## PF3D7_1307800 (FHA domain-containing protein, putative) in Plasmodium falciparum

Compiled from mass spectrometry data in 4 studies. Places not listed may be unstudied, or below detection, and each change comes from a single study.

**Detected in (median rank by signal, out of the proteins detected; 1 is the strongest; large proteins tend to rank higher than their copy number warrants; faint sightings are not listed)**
cultured cells	#1800 of 3800 (2 studies, 1700 to 1900)
cultured cells (Plasmodium falciparum with Homo sapiens)	#1500 of 2500 (1 study)
gametocytes	#2100 of 4300 (1 study)
asexual blood stage (Plasmodium falciparum with Homo sapiens)	#2600 of 5900 (1 study)

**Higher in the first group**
GID2 knockout vs wild type — Plasmodium falciparum parasites in cultured human red blood cells, whole cell lysate — 1.5-fold (n=5)